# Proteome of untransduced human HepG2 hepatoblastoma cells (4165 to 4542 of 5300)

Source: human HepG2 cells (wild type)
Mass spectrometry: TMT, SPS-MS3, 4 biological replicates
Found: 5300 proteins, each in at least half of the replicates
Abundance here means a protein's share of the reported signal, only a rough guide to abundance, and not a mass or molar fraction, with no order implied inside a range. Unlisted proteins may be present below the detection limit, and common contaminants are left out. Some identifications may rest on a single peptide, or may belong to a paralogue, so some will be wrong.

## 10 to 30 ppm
AARSD1
ABI2
ABT1
ACOT8
ACOX3
ADAP1
ADARB1
AFF4
AGPAT5
AKR1C1
ALG3
ALKBH6
ANAPC5
AP1AR
ARFRP1
ARMH3
ARSL
ART4
ASCC2
ASGR2
ATAT1
ATXN2
B2M
BACC1
BAZ2A
BLVRB
BNIP3
BNIP3L
C4A
C8orf82
C9orf78
CAMKMT
CAMLG
CASK
CASP4
CAVIN2
CC2D1A
CCDC117
CCDC9
CCN1
CCNB2
CCNY
CD36
CDC42BPB
CDC42EP1
CDYL
CENPF
CEPT1
CHLSN
CHRAC1
CHST14
CHTOP
CIAO2A
CLEC3B
CLMN
CLPTM1
CLYBL
CNOT2
COL2A1
COL6A1
COMP
COMTD1
COQ5
COX15
CRTAP
CTIF
CWC22
CWF19L1
CYBA
CZIB
DCTN6
DDX31
DHRS3
DHX35
DIP2A
DLGAP4
DLGAP5
DMD
DNAAF10
DNAJB12
DNAJB14
DSC2
DYNLT3
ECT2
EFEMP1
ELL
ELOF1
EMSY
ENOSF1
ENPP3
EPC1
EPCAM
ERF
EXOSC4
EXTL2
EZH2
F10
F8A1
FAM171A1
FEZ2
FHIP1B
FTL
FXR2
GBA1
GBP2
GCAT
GCFC2
GEMIN2
GGA3
GIPC1
GLCE
GLRX5
GLS2
GLT8D1
GMNN
GOLT1B
GON4L
GPATCH8
GPR107
GSE1
GTF2H2C
GTF2H3
GZF1
H3C15
HAUS4
HCCS
HHEX
HMCN1
HPF1
HPS3
IBTK
IFNGR1
IGLL5
IQCB1
IQSEC1
IRF2BPL
ITFG1
ITM2C
KANK2
KAT8
KBTBD7
KDM4C
KDSR
KHDRBS3
KIF13A
L3MBTL2
LDLR
LLGL1
LMBRD2
LNPEP
LRRC8E
LUC7L3
LZTS2
MACROD1
MADD
MAGED4
MALT1
MAN2B2
MAP7D2
MARK2
MATN3
MDK
MECP2
MED14
MED16
MED25
MED27
MED28
MED4
METTL15
MFN2
MICA
MICOS13
MIS18A
MLKL
MMP15
MND1
MPG
MPZ
MPZL1
MRPL49
MRPL54
MRPS26
MRPS28
MRPS34
MTARC1
MTCL2
MTX2
MYO15B
MYO5A
NACC1
NAF1
NAGPA
NCAPG2
NCBP2AS2
NCDN
NCK1
NCOA2
NDOR1
NDUFAF1
NDUFAF5
NDUFAF6
NECAP2
NEDD9
NHSL1
NIPBL
NKTR
NLRX1
NOL4
NQO2
NRF1
NSMCE4A
NUCB2
NUDCD3
NUP42
OPA3
ORC2
ORC5
OSBPL11
OSBPL3
OSTM1
OVCA2
PACS1
PAFAH1B3
PANK2
PAQR8
PAXBP1
PCBD1
PCIF1
PEX5
PFDN4
PFKFB3
PGGT1B
PGK2
PHACTR4
PHF14
PHKG2
PI4KA
PI4KB
PISD
PLCB3
PLEKHA1
PLEKHA7
PLIN4
PLXNA1
PNKP
POP1
POP4
PPIC
PPM1A
PPP1R12C
PPP2R5C
PREPL
PRIM2
PRKAA2
PSMC3IP
PSMD10
PTDSS1
PTPRA
PTRH1
PXN
QPCTL
QRICH1
QSER1
RAB23
RAB3A
RAB8A
RAD51AP1
RANBP10
RAP1A
RBKS
REEP4
RELL1
RFC4
RHOT1
RIPK2
RMI1
RPE
RPLP1
RPP21
RPS6KB2
RRN3
RRP7A
RSBN1L
RYBP
SAMD1
SCAMP4
SCML2
SEC11C
SEMA4C
SERPINE1
SETX
SF3B5
SHCBP1
SINHCAF
SIRPA
SIRT1
SLC16A1
SLC39A4
SLC9A1
SMAP1
SMG6
SMG8
SMIM20
SMPDL3A
SNAP29
SNX10
SOX9
SPART
SPAST
SPEN
SPICE1
SPP1
ST3GAL1
STX17
STX8
SUCO
SULT1E1
TACO1
TARBP1
TASP1
TBC1D2
TBC1D22A
TBC1D5
TBC1D9B
TGFBI
THADA
THEM6
TIMM17B
TIMMDC1
TMEM102
TMEM167B
TMEM177
TMEM245
TMEM259
TMTC3
TOM1
TOR1B
TRAPPC1
TRAPPC12
TRMT11
TSPAN4
TSPYL1
TSR3
TXNDC11
TYMP
UBE2A
UBE2R2
UBR7
UGGT2
UNG
USP20
USP4
VIPAS39
VMA21
VPS11
VPS45
VPS50
WASF2
WDR55
WDR81
WDR89
XRN1
YJU2
YJU2B
YPEL5
YTHDF1
ZBTB7A
ZC3H4
ZER1
ZFPL1
ZMAT2
ZMYM2
ZNF217
ZNF318
ZNF362
ZNFX1
ZZEF1